## Proteome of an Erysipelatoclostridium ramosum and Eggerthella lenta co-culture (1 to 427 of 1283)

Erysipelatoclostridium ramosum, a Gram-positive gut anaerobe, was grown together with Eggerthella lenta DSM 2243 in yeast-hemin brain heart infusion medium, without bile acids. E. lenta is a gut actinobacterium that oxidises and epimerises bile acids. Pellets of the mixed culture were taken after six hours and analysed by label-free proteomics, so the list contains proteins from both organisms.

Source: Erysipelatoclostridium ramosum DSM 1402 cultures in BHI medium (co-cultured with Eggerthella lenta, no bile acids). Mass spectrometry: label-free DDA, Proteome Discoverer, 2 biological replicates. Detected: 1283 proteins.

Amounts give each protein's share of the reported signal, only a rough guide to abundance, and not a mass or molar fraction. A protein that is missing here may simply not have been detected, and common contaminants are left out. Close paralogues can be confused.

arginine deiminase (arcA): 3.7%; elongation factor Tu (tuf): 2.6%; ornithine carbamoyltransferase (argF): 2.6%; bifunctional acetaldehyde-CoA/alcohol dehydrogenase (WP_003537016.1): 2.3%; type I glyceraldehyde-3-phosphate dehydrogenase (gap): 1.6%; RidA family protein (WP_009608606.1): 1.4%; 50S ribosomal protein L3 (rplC): 1.3%; elongation factor G (fusA): 1.2%; molecular chaperone DnaK (dnaK): 1.2%; 50S ribosomal protein L7/L12 (rplL): 1.1%; 50S ribosomal protein L13 (rplM): 1%; formate C-acetyltransferase (pflB): 0.97%; phosphoglycerate kinase (pgk): 0.96%; pyruvate:ferredoxin (flavodoxin) oxidoreductase (WP_015760978.1) from Eggerthella lenta: 0.89%; translation elongation factor Ts (tsf): 0.86%; dTDP-4-dehydrorhamnose 3,5-epimerase (rfbC): 0.86%; GGGtGRT protein (WP_003537576.1): 0.84%; carbamate kinase (arcC) from Eggerthella lenta: 0.8%; mannose/fructose/sorbose PTS transporter subunit IIA (WP_008792459.1): 0.8%; DNA-directed RNA polymerase subunit beta' (rpoC): 0.79%; class II fructose-1,6-bisphosphate aldolase (fba): 0.79%; ATP-dependent chaperone ClpB (clpB): 0.73%; 50S ribosomal protein L1 (rplA): 0.71%.
30S ribosomal protein S4 (rpsD): 0.7%; 50S ribosomal protein L2 (rplB): 0.7%; phosphoenolpyruvate--protein phosphotransferase (ptsP): 0.69%; hypothetical protein (WP_003537578.1): 0.69%; triose-phosphate isomerase (tpiA): 0.68%; pyruvate, phosphate dikinase (WP_009609124.1): 0.68%; dTDP-glucose 4,6-dehydratase (rfbB) from Erysipelatoclostridium ramosum: 0.66%; DNA-directed RNA polymerase subunit beta (rpoB): 0.61%; trigger factor (tig): 0.6%; hypothetical protein (WP_003537463.1): 0.57%; 50S ribosomal protein L23 (rplW): 0.57%; pyruvate kinase (pyk) from Erysipelatoclostridium ramosum: 0.54%; aldehyde dehydrogenase family protein (WP_015760809.1) from Eggerthella lenta: 0.53%; ATP-dependent zinc metalloprotease FtsH (ftsH): 0.51%; cold-shock protein (WP_015760322.1): 0.51%; 50S ribosomal protein L10 (rplJ): 0.5%; 30S ribosomal protein S1 (rpsA): 0.5%; hypothetical protein (WP_008792065.1): 0.49%; transcription elongation factor GreA (greA): 0.47%; 50S ribosomal protein L14 (rplN): 0.47%; 30S ribosomal protein S2 (rpsB): 0.46%; molybdopterin-dependent oxidoreductase (WP_009607965.1): 0.45%; 50S ribosomal protein L5 (rplE): 0.45%.
phosphoribosylformylglycinamidine synthase (purL): 0.45%; 30S ribosomal protein S5 (rpsE): 0.44%; NADP-specific glutamate dehydrogenase (WP_003537367.1): 0.44%; 50S ribosomal protein L17 (rplQ): 0.43%; molecular chaperone DnaK (dnaK) from Eggerthella lenta: 0.42%; pyruvate:ferredoxin (flavodoxin) oxidoreductase (nifJ): 0.42%; ABC transporter substrate-binding protein (WP_009607829.1): 0.41%; 30S ribosomal protein S5 (rpsE) from Eggerthella lenta: 0.4%; 50S ribosomal protein L21 (rplU): 0.4%; phosphoribosylaminoimidazolesuccinocarboxamide synthase (purC): 0.37%; bifunctional precorrin-2 dehydrogenase/sirohydrochlorin ferrochelatase (WP_015760941.1): 0.37%; 6-phosphofructokinase (pfkA): 0.37%; ketol-acid reductoisomerase (ilvC): 0.37%; PTS sugar transporter subunit IIB (WP_003538364.1): 0.37%; 50S ribosomal protein L2 (rplB) from Eggerthella lenta: 0.36%; F0F1 ATP synthase subunit beta (atpD): 0.36%; DEAD/DEAH box helicase (WP_015761187.1): 0.35%; chaperonin GroEL (groL): 0.35%; translation elongation factor Ts (tsf) from Eggerthella lenta: 0.35%; iron-containing alcohol dehydrogenase (WP_003536614.1): 0.34%; glucose-1-phosphate thymidylyltransferase RfbA (rfbA): 0.34%; aldolase (WP_009305338.1): 0.34%; 50S ribosomal protein L4 (rplD): 0.34%.
IMP dehydrogenase (WP_008792717.1): 0.34%; 50S ribosomal protein L24 (rplX) from Erysipelatoclostridium ramosum: 0.33%; pyruvate, phosphate dikinase (WP_003538022.1): 0.33%; 30S ribosomal protein S7 (rpsG): 0.33%; 30S ribosomal protein S8 (rpsH): 0.32%; molecular chaperone HtpG (htpG): 0.32%; 50S ribosomal protein L22 (rplV): 0.32%; 30S ribosomal protein S17 (rpsQ): 0.31%; hypothetical protein (WP_009307076.1): 0.29%; 30S ribosomal protein S13 (rpsM): 0.29%; hypothetical protein (WP_003538124.1): 0.29%; PTS lactose/cellobiose transporter subunit IIA (WP_003539662.1): 0.29%; ammonia-forming cytochrome c nitrite reductase subunit c552 (WP_009306706.1): 0.28%; polyribonucleotide nucleotidyltransferase (pnp): 0.28%; pyruvate kinase (pyk): 0.28%; 30S ribosomal protein S3 (rpsC): 0.28%; 50S ribosomal protein L15 (rplO): 0.28%; 30S ribosomal protein S19 (rpsS): 0.28%; (d)CMP kinase (cmk) from Eggerthella lenta: 0.27%; glucose-6-phosphate isomerase (pgi): 0.27%; rubrerythrin family protein (WP_009306007.1): 0.27%; molybdopterin-dependent oxidoreductase (WP_143924739.1) from Eggerthella lenta: 0.26%; PTS sugar transporter subunit IIB (WP_003538363.1): 0.26%.
hypothetical protein (WP_003534394.1): 0.26%; 30S ribosomal protein S10 (rpsJ): 0.26%; putative manganese-dependent inorganic diphosphatase (WP_003536959.1): 0.26%; 50S ribosomal protein L20 (rplT): 0.26%; phosphoenolpyruvate carboxykinase (WP_117561299.1) from Erysipelatoclostridium ramosum: 0.25%; phosphopyruvate hydratase (eno): 0.25%; HU family DNA-binding protein (WP_003536877.1): 0.25%; V-type ATP synthase subunit A (atpA): 0.25%; ribosome-associated translation inhibitor RaiA (raiA): 0.25%; Fe-S cluster assembly ATPase SufC (sufC) from Erysipelatoclostridium ramosum: 0.25%; 50S ribosomal protein L29 (rpmC): 0.25%; acetate kinase (ackA): 0.24%; endopeptidase La (lon): 0.24%; cell division protein FtsZ (ftsZ): 0.24%; chaperonin GroEL (WP_015761484.1) from Eggerthella lenta: 0.24%; nucleoside-diphosphate kinase (ndk): 0.24%; demethoxyubiquinone hydroxylase family protein (WP_009305370.1): 0.23%; preprotein translocase subunit SecA (secA): 0.23%; proline--tRNA ligase (proS): 0.23%; DNA polymerase III subunit beta (dnaN): 0.23%; phosphoglucosamine mutase (glmM): 0.23%; 2,3-bisphosphoglycerate-independent phosphoglycerate mutase (gpmI): 0.23%; V-type ATP synthase subunit E (WP_003537297.1): 0.23%.
50S ribosomal protein L11 (rplK): 0.22%; DivIVA domain-containing protein (WP_015760948.1) from Eggerthella lenta: 0.22%; translation elongation factor 4 (lepA): 0.22%; ABC transporter substrate-binding protein (WP_015760405.1) from Eggerthella lenta: 0.22%; 30S ribosomal protein S12 (rpsL): 0.21%; M60 family metallopeptidase (WP_201899587.1) from Erysipelatoclostridium ramosum: 0.21%; 50S ribosomal protein L19 (rplS): 0.21%; DNA-directed RNA polymerase subunit alpha (rpoA): 0.21%; phospho-sugar mutase (WP_003536249.1): 0.21%; carbamoyl-phosphate synthase large subunit (carB): 0.21%; 30S ribosomal protein S4 (rpsD) from Eggerthella lenta: 0.2%; acyl carrier protein (acpP): 0.2%; hypothetical protein (WP_008793102.1): 0.2%; serine--tRNA ligase (WP_003535496.1): 0.19%; 50S ribosomal protein L9 (rplI) from Eggerthella lenta: 0.19%; peptide ABC transporter substrate-binding protein (WP_003534831.1): 0.19%; rubrerythrin family protein (WP_003536067.1): 0.19%; bacteriocin family protein (WP_009305371.1): 0.19%; 4Fe-4S dicluster domain-containing protein (WP_015759986.1) from Eggerthella lenta: 0.18%; aspartate kinase (WP_003536170.1): 0.18%; argininosuccinate synthase (argG): 0.18%; HlyD family efflux transporter periplasmic adaptor subunit (WP_015760120.1) from Eggerthella lenta: 0.18%; PFL family protein (WP_008791731.1): 0.18%.
V-type ATP synthase subunit B (atpB) from Erysipelatoclostridium ramosum: 0.17%; 30S ribosomal protein S2 (rpsB) from Eggerthella lenta: 0.17%; elongation factor G (WP_009306400.1): 0.17%; ACP S-malonyltransferase (fabD): 0.17%; nucleotide exchange factor GrpE (grpE): 0.17%; UMP kinase (pyrH): 0.17%; putative heme d1 biosynthesis radical SAM protein NirJ2 (WP_015760946.1) from Eggerthella lenta: 0.16%; thioredoxin (trxA): 0.16%; 30S ribosomal protein S6 (rpsF): 0.16%; Ldh family oxidoreductase (WP_003536576.1): 0.16%; aminopeptidase (apeA): 0.15%; cold-shock protein (WP_003534639.1): 0.15%; 6-phosphogluconolactonase (WP_003535397.1): 0.15%; translation initiation factor IF-2 (infB): 0.15%; 3-oxoacyl-[acyl-carrier-protein] reductase (fabG_2): 0.15%; SPFH/Band 7/PHB domain protein (WP_003537330.1): 0.15%; 2-oxoacid:acceptor oxidoreductase family protein (WP_015760728.1) from Eggerthella lenta: 0.15%; Asp-tRNA(Asn)/Glu-tRNA(Gln) amidotransferase subunit GatB (gatB): 0.15%; peptide chain release factor 1 (prfA): 0.14%; F0F1 ATP synthase subunit alpha (atpA) from Eggerthella lenta: 0.14%; leucyl aminopeptidase family protein (WP_118249299.1) from Erysipelatoclostridium ramosum: 0.14%; 3-deoxy-7-phosphoheptulonate synthase (aroF) from Erysipelatoclostridium ramosum: 0.14%; phosphocarrier protein HPr (WP_003536246.1): 0.14%.
NADPH-dependent glutamate synthase (gltA): 0.14%; RluA family pseudouridine synthase (WP_003536651.1): 0.14%; 30S ribosomal protein S16 (rpsP): 0.14%; phosphoglycerate dehydrogenase (WP_003538622.1): 0.14%; ABC transporter ATP-binding protein (WP_009306174.1): 0.14%; branched-chain amino acid aminotransferase (WP_003537716.1): 0.13%; 30S ribosomal protein S18 (rpsR): 0.13%; thioredoxin family protein (WP_009009120.1): 0.13%; serine hydroxymethyltransferase (glyA): 0.13%; ABC transporter ATP-binding protein (WP_009607838.1): 0.13%; YtxH domain-containing protein (WP_009305342.1): 0.13%; Asp-tRNA(Asn)/Glu-tRNA(Gln) amidotransferase subunit GatA (gatA): 0.13%; 50S ribosomal protein L16 (rplP): 0.13%; HAD family phosphatase (WP_003539461.1): 0.13%; peptidylprolyl isomerase (WP_003534898.1): 0.13%; formate dehydrogenase accessory protein FdhE (fdhE) from Eggerthella lenta: 0.12%; phosphate propanoyltransferase (WP_009300673.1): 0.12%; dihydroxy-acid dehydratase (ilvD): 0.12%; glutamine synthetase III (WP_009299431.1): 0.12%; ribosome biogenesis GTPase Der (der): 0.12%; 30S ribosomal protein S9 (rpsI): 0.11%; DUF561 domain-containing protein (WP_003538987.1): 0.11%; 6-phospho-beta-glucosidase (WP_003536543.1): 0.11%.
signal recognition particle-docking protein FtsY (ftsY): 0.11%; glycoside hydrolase family 1 protein (WP_003536874.1): 0.11%; redox-regulated ATPase YchF (ychF): 0.11%; 50S ribosomal protein L6 (rplF): 0.11%; arginine--tRNA ligase (argS): 0.11%; 50S ribosomal protein L9 (rplI): 0.11%; rod shape-determining protein (mreB): 0.11%; beta-ketoacyl-ACP synthase II (fabF): 0.11%; PTS sugar transporter subunit IIB (WP_003534888.1): 0.11%; histidine--tRNA ligase (hisS): 0.11%; excinuclease ABC subunit UvrA (uvrA): 0.11%; polyribonucleotide nucleotidyltransferase (pnp) from Eggerthella lenta: 0.11%; 6-phospho-alpha-glucosidase (malH): 0.11%; 3-oxoacyl-[acyl-carrier-protein] reductase (fabG): 0.11%; bifunctional phosphoribosylaminoimidazolecarboxamide formyltransferase/IMP cyclohydrolase (purH): 0.11%; alanine--tRNA ligase (alaS): 0.1%; dephospho-CoA kinase (coaE): 0.1%; 6-phospho-beta-glucosidase (WP_003539203.1): 0.1%; ribosome recycling factor (frr): 0.1%; NADP-specific glutamate dehydrogenase (WP_009307198.1): 0.1%; 50S ribosomal protein L33 (rpmG): 0.1%; NTP transferase domain-containing protein (WP_003537899.1): 0.1%; ROK family protein (WP_003538100.1): 0.099%.
hypothetical protein (WP_003539637.1): 0.098%; YneF family protein (WP_003538385.1): 0.098%; alanine dehydrogenase (ald): 0.095%; carboxylating nicotinate-nucleotide diphosphorylase (nadC): 0.094%; 50S ribosomal protein L18 (rplR): 0.094%; lysine--tRNA ligase (lysS): 0.094%; formate--tetrahydrofolate ligase (fhs): 0.093%; YebC/PmpR family DNA-binding transcriptional regulator (WP_003536580.1): 0.092%; phosphate acetyltransferase (pta): 0.092%; ribonuclease Y (rny) from Erysipelatoclostridium ramosum: 0.091%; N-acetylglucosamine-6-phosphate deacetylase (nagA): 0.09%; PTS lactose/cellobiose transporter subunit IIA (lacF): 0.09%; 30S ribosomal protein S20 (rpsT): 0.09%; 50S ribosomal protein L31 (rpmE) from Eggerthella lenta: 0.09%; 30S ribosomal protein S21 (rpsU): 0.089%; IMP dehydrogenase (WP_009306016.1): 0.089%; Hsp20/alpha crystallin family protein (WP_009305994.1): 0.089%; flotillin (WP_009008492.1): 0.088%; DUF6465 family protein (WP_003536211.1): 0.088%; 50S ribosomal protein L28 (rpmB): 0.088%; M18 family aminopeptidase (WP_201900263.1) from Erysipelatoclostridium ramosum: 0.088%; dihydrodipicolinate synthase family protein (WP_009306328.1): 0.086%; MerR family transcriptional regulator (WP_015760947.1) from Eggerthella lenta: 0.086%.
isocitrate/isopropylmalate dehydrogenase family protein (WP_003539212.1): 0.086%; translational GTPase TypA (typA): 0.086%; dipeptidase PepV (pepV): 0.086%; 3-phosphoserine/phosphohydroxythreonine transaminase (serC): 0.086%; ABC transporter substrate-binding protein (WP_009304656.1): 0.086%; aconitate hydratase (WP_003539214.1): 0.086%; phosphoribosylformylglycinamidine cyclo-ligase (purM): 0.083%; alpha/beta hydrolase (WP_008793109.1): 0.083%; 3-methyl-2-oxobutanoate dehydrogenase subunit VorB (vorB) from Eggerthella lenta: 0.083%; cell division protein SepF (sepF): 0.083%; tryptophan--tRNA ligase (trpS): 0.082%; signal recognition particle protein (ffh): 0.081%; glutamate--tRNA ligase (gltX): 0.081%; UDP-glucose 4-epimerase GalE (galE): 0.081%; amino acid-binding protein (WP_009306987.1): 0.081%; 50S ribosomal protein L30 (rpmD): 0.081%; ribose-phosphate pyrophosphokinase (prs) from Eggerthella lenta: 0.08%; polysaccharide deacetylase family protein (WP_201899869.1) from Erysipelatoclostridium ramosum: 0.079%; 2-isopropylmalate synthase (leuA): 0.079%; glutamine--fructose-6-phosphate transaminase (isomerizing) (glmS): 0.078%; ferredoxin (WP_003534547.1): 0.077%; SRPBCC family protein (WP_008792097.1): 0.077%; ABC transporter ATP-binding protein (WP_003534834.1): 0.076%.
dihydroxyacetone kinase subunit DhaK (WP_015760482.1) from Eggerthella lenta: 0.076%; ferritin (WP_009305276.1): 0.076%; UDP-galactopyranose mutase (glf) from Eggerthella lenta: 0.076%; glucosamine-6-phosphate deaminase (nagB) from Erysipelatoclostridium ramosum: 0.075%; formate--tetrahydrofolate ligase (fhs) from Eggerthella lenta: 0.075%; aminotransferase (WP_015759842.1) from Eggerthella lenta: 0.074%; 3-isopropylmalate dehydrogenase (leuB): 0.074%; MupG family TIM beta-alpha barrel fold protein (WP_003535809.1): 0.072%; hypoxanthine phosphoribosyltransferase (WP_224209105.1) from Erysipelatoclostridium ramosum: 0.072%; hypothetical protein (WP_003537829.1): 0.072%; hypothetical protein (WP_009304513.1): 0.071%; fructose PTS transporter subunit IIB (WP_003538002.1): 0.071%; 3-isopropylmalate dehydratase small subunit (leuD): 0.071%; beta-propeller fold lactonase family protein (WP_003538107.1): 0.071%; nitronate monooxygenase (WP_009608782.1): 0.07%; transketolase (tkt): 0.07%; dipeptide ABC transporter ATP-binding protein (WP_003534833.1): 0.07%; transcription termination factor NusA (nusA): 0.069%; adenylosuccinate synthase (purA): 0.068%; 50S ribosomal protein L27 (rpmA): 0.068%; DAK2 domain-containing protein (WP_003536744.1): 0.068%; glucose-1-phosphate adenylyltransferase subunit GlgD (glgD): 0.067%; NADP-dependent isocitrate dehydrogenase (WP_015760570.1): 0.067%.
phosphoribosylformylglycinamidine synthase (WP_015759901.1): 0.067%; glutamate-1-semialdehyde 2,1-aminomutase (hemL) from Eggerthella lenta: 0.067%; glucose-1-phosphate adenylyltransferase (glgC): 0.066%; DEAD/DEAH box helicase (WP_003538020.1): 0.065%; Hsp33 family molecular chaperone HslO (hslO): 0.065%; Ni/Fe hydrogenase subunit alpha (WP_015760489.1): 0.065%; LacI family transcriptional regulator (WP_003538189.1): 0.065%; 1-phosphofructokinase (pfkB): 0.065%; elongation factor P (efp): 0.065%; NAD(P)/FAD-dependent oxidoreductase (WP_008792617.1): 0.065%; 2-hydroxyacyl-CoA dehydratase family protein (WP_009307103.1): 0.064%; uracil phosphoribosyltransferase (upp): 0.064%; glutamine-hydrolyzing GMP synthase (guaA) from Erysipelatoclostridium ramosum: 0.063%; ATP-binding cassette domain-containing protein (WP_003536340.1): 0.063%; ribonuclease J (rnj): 0.063%; SDR family oxidoreductase (WP_009306643.1): 0.062%; threonine synthase (thrC): 0.062%; mannosylglycerate hydrolase (mngB) from Erysipelatoclostridium ramosum: 0.062%; response regulator transcription factor (WP_003536901.1): 0.061%; 30S ribosomal protein S15 (rpsO): 0.061%; orotate phosphoribosyltransferase (pyrE): 0.061%; extracellular solute-binding protein (WP_015761004.1) from Eggerthella lenta: 0.06%; 4Fe-4S binding protein (WP_009307093.1): 0.06%.
hypothetical protein (WP_003535740.1): 0.06%; NAD-dependent DNA ligase LigA (ligA): 0.06%; 3-hydroxyacyl-ACP dehydratase FabZ (fabZ): 0.059%; 30S ribosomal protein S11 (rpsK): 0.059%; threonine--tRNA ligase (thrS) from Eggerthella lenta: 0.058%; HPr(Ser) kinase/phosphatase (hprK): 0.058%; Cof-type HAD-IIB family hydrolase (WP_008793066.1): 0.058%; hypothetical protein (WP_008792022.1): 0.057%; exodeoxyribonuclease VII small subunit (xseB): 0.057%; ribose-phosphate pyrophosphokinase (prs): 0.057%; rRNA pseudouridine synthase (WP_003537934.1): 0.057%; phosphoribosylglycinamide formyltransferase (purN) from Erysipelatoclostridium ramosum: 0.055%; oligoendopeptidase F (pepF) from Erysipelatoclostridium ramosum: 0.055%; O-acetylhomoserine aminocarboxypropyltransferase/cysteine synthase (WP_003537790.1): 0.054%; glycogen/starch/alpha-glucan phosphorylase (WP_201900096.1) from Erysipelatoclostridium ramosum: 0.054%; transcription termination/antitermination protein NusG (nusG): 0.054%; phosphoribosylamine--glycine ligase (purD_1): 0.054%; thioredoxin-disulfide reductase (trxB): 0.053%; CpsD/CapB family tyrosine-protein kinase (WP_009300034.1): 0.053%; response regulator transcription factor (WP_009305830.1): 0.053%; DNA gyrase subunit A (gyrA): 0.053%; PLP-dependent aminotransferase family protein (WP_003536105.1): 0.052%; class I mannose-6-phosphate isomerase (manA): 0.052%.
IreB family regulatory phosphoprotein (WP_003538104.1): 0.052%; sulfide/dihydroorotate dehydrogenase-like FAD/NAD-binding protein (WP_003536950.1): 0.051%; PhoH family protein (WP_003534565.1): 0.051%; nickel-dependent hydrogenase large subunit (WP_009304598.1): 0.051%; anaerobic sulfite reductase subunit AsrB (asrB): 0.051%; phenylpyruvate tautomerase MIF-related protein (WP_009009539.1): 0.05%; aspartate--tRNA ligase (aspS): 0.05%; 3alpha-hydroxysteroid dehydrogenase (Elen_0690) from Eggerthella lenta: 0.049%; co-chaperone GroES (groS): 0.049%; metal-dependent transcriptional regulator (WP_003537583.1): 0.049%; excinuclease ABC subunit UvrB (uvrB): 0.049%; PTS transporter subunit EIIC (WP_003538868.1): 0.048%; glycine--tRNA ligase (glyQS): 0.048%; phosphodiesterase (WP_003534890.1): 0.048%; aldehyde ferredoxin oxidoreductase (WP_009305283.1): 0.048%; porphobilinogen synthase (WP_015760936.1) from Eggerthella lenta: 0.048%; hypothetical protein (WP_003535655.1): 0.047%; HIT family protein (WP_003538038.1): 0.047%; adenylate kinase (adk): 0.047%; malate dehydrogenase (mdh): 0.047%; rRNA maturation RNase YbeY (ybeY): 0.047%; UTP--glucose-1-phosphate uridylyltransferase GalU (galU): 0.046%; 3-phosphoserine/phosphohydroxythreonine transaminase (serC) from Eggerthella lenta: 0.046%.
aspartate carbamoyltransferase catalytic subunit (pyrB): 0.046%; aspartate-semialdehyde dehydrogenase (asd): 0.046%; FprA family A-type flavoprotein (WP_035110694.1) from Erysipelatoclostridium ramosum: 0.046%; asparagine--tRNA ligase (asnS): 0.046%; acetyl-CoA carboxylase biotin carboxylase subunit (WP_003538995.1): 0.046%; VOC family protein (WP_015761097.1): 0.046%; cell division protein SepF (WP_009306238.1): 0.046%; acetyl-CoA carboxylase, carboxyltransferase subunit beta (WP_229107961.1) from Erysipelatoclostridium ramosum: 0.046%; hydroxylamine reductase (hcp): 0.046%; glycoside hydrolase family 1 protein (WP_008791746.1): 0.045%; RNA polymerase sigma factor RpoD (rpoD): 0.045%; 1-deoxy-D-xylulose-5-phosphate reductoisomerase (dxr): 0.045%; acetyl-CoA carboxylase biotin carboxyl carrier protein (WP_015761250.1) from Eggerthella lenta: 0.045%; methylglyoxal synthase (mgsA): 0.045%; aminopeptidase P family protein (WP_008791117.1): 0.045%; ferritin (WP_003536896.1): 0.045%; sensor domain-containing diguanylate cyclase (adrA_2): 0.045%; ATP-binding cassette domain-containing protein (WP_008791516.1): 0.044%; UDP-N-acetylglucosamine 1-carboxyvinyltransferase (murA): 0.044%; glutamate synthase large subunit (gltB) from Erysipelatoclostridium ramosum: 0.044%; hypothetical protein (WP_012809460.1) from Eggerthella lenta: 0.044%; DegV family protein (WP_003536095.1): 0.044%; hypothetical protein (rbr3A_2): 0.044%.
methionine adenosyltransferase (metK): 0.044%; LCP family protein (WP_003535406.1): 0.043%; ABC transporter substrate-binding protein (WP_015760945.1) from Eggerthella lenta: 0.043%; pyridoxal 5'-phosphate synthase lyase subunit PdxS (pdxS): 0.043%; M42 family metallopeptidase (WP_009304170.1): 0.042%; 50S ribosomal protein L14 (rplN) from Eggerthella lenta: 0.042%; peptidylprolyl isomerase (WP_009304623.1): 0.042%; RidA family protein (WP_003538595.1): 0.042%; ABC transporter ATP-binding protein (WP_003539633.1): 0.042%; Fe-S cluster assembly protein SufB (sufB): 0.042%; branched-chain amino acid transaminase (ilvE) from Eggerthella lenta: 0.042%; hypothetical protein (WP_009607766.1): 0.042%; leucine--tRNA ligase (leuS) from Erysipelatoclostridium ramosum: 0.042%; aminotransferase (WP_009306310.1): 0.041%; LemA family protein (WP_195992292.1) from Erysipelatoclostridium ramosum: 0.041%; 50S ribosomal protein L31 (rpmE): 0.041%; insulinase family protein (WP_003538395.1): 0.041%; threonine ammonia-lyase (WP_009009308.1): 0.041%; V-type ATP synthase subunit I (WP_003537294.1): 0.041%; transcriptional regulator Spx (WP_003538576.1): 0.041%; RNA-binding transcriptional accessory protein (WP_003537776.1): 0.041%; hypothetical protein (WP_003537291.1): 0.041%; glucose-1-phosphate thymidylyltransferase RfbA (WP_015760921.1) from Eggerthella lenta: 0.041%.
transketolase (WP_009304138.1): 0.04%; GTP-binding protein (WP_029481769.1): 0.04%; recombinase RecA (recA): 0.04%; type I 3-dehydroquinate dehydratase (aroD): 0.04%; isoleucine--tRNA ligase (ileS): 0.04%; dihydroorotase (pyrC) from Eggerthella lenta: 0.039%; diaminopimelate dehydrogenase (WP_003537683.1): 0.039%; 3-phosphoshikimate 1-carboxyvinyltransferase (aroA) from Erysipelatoclostridium ramosum: 0.039%; nucleoid-associated protein (WP_003534654.1): 0.039%; DivIVA domain-containing protein (WP_009009436.1) from Erysipelatoclostridium ramosum: 0.039%; ATP synthase F1 subunit gamma (atpG) from Eggerthella lenta: 0.038%; hydroxymethylbilane synthase (hemC): 0.038%; PRD domain-containing protein (WP_003534861.1): 0.038%; ABC transporter ATP-binding protein (WP_009306231.1): 0.038%; FHA domain-containing protein (WP_009608449.1): 0.038%; arsenate reductase family protein (WP_003535627.1): 0.038%; 1,4-alpha-glucan branching protein GlgB (glgB): 0.037%; Hsp20/alpha crystallin family protein (WP_003535468.1): 0.037%; glutamine-hydrolyzing GMP synthase (WP_015760623.1) from Eggerthella lenta: 0.037%; DEAD/DEAH box helicase (WP_008791382.1): 0.037%; energy-dependent translational throttle protein EttA (ettA): 0.037%; nitronate monooxygenase family protein (WP_118672128.1): 0.037%; DegV family protein (WP_003536272.1): 0.037%.
ABC transporter permease (WP_015760121.1) from Eggerthella lenta: 0.037%; guanylate kinase (gmk): 0.037%; 5-(carboxyamino)imidazole ribonucleotide mutase (purE): 0.036%; translation initiation factor IF-3 (infC): 0.036%; DNA topoisomerase (ATP-hydrolyzing) subunit B (gyrB): 0.036%; glycoside hydrolase family 1 protein (WP_003537573.1): 0.036%; NifU family protein (WP_003538057.1): 0.036%; alpha,alpha-phosphotrehalase (treC): 0.036%; dTDP-glucose 4,6-dehydratase (rfbB): 0.035%; type Z 30S ribosomal protein S14 (rpsZ): 0.035%; HPr family phosphocarrier protein (WP_003536545.1): 0.035%; methionine--tRNA ligase (metG) from Erysipelatoclostridium ramosum: 0.035%; acetyl-CoA carboxylase carboxyltransferase subunit alpha (accA): 0.035%.

The arginine deiminase pathway (arginine deiminase, ornithine carbamoyltransferase and carbamate kinase) ranks among the most abundant proteins; E. lenta is known to use arginine as an energy source. Glycolytic enzymes, translation factors and ribosomal proteins make up much of the rest. The values are shares of each species' own protein total, so they do not show the mix of the two species.